SNARE associated Golgi protein, putative (PF3D7_1365700) in Plasmodium falciparum [Q8ID52]

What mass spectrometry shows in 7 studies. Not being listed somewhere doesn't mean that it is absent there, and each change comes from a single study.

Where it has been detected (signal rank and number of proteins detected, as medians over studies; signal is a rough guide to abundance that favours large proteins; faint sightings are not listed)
- cultured cells (Plasmodium falciparum with Homo sapiens)	no. 320 of 2500 (1 study)
- stage V gametocytes	no. 360 of 2300 (1 study)
- cultured cells	no. 980 of 3800 (2 studies, 580 to 1400)
- gametocytes	no. 1800 of 4300 (1 study)
- asexual blood stage (Plasmodium falciparum with Homo sapiens)	no. 3000 of 5900 (1 study)

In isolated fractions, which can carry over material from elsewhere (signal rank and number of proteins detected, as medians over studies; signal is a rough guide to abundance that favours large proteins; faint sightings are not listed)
- gametocytes, 25-35% sucrose fraction	no. 95 of 1600 (1 study)
- gametocytes, 35-45% sucrose fraction	no. 210 of 1700 (1 study)
- gametocytes, 45-60% sucrose fraction	no. 260 of 1700 (1 study)

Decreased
- DPL deletion vs wild type, day 6 — Plasmodium falciparum IGP2 gametocytes in cultured human red blood cells — 1.6-fold (n=4)
- DPL deletion vs wild type, day 9 — Plasmodium falciparum IGP2 gametocytes in cultured human red blood cells — 2.1-fold (n=4)
- DPL deletion vs wild type, day 12 — Plasmodium falciparum IGP2 gametocytes in cultured human red blood cells — 1.6-fold (n=4)

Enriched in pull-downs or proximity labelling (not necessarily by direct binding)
- rapalog vs no rapalog (C-terminal miniTurbo) — streptavidin pull-downs from asynchronous blood-stage Plasmodium falciparum parasites with endogenously tagged AP4 mu subunit and C-terminally fused miniTurbo — 3-fold (n=2)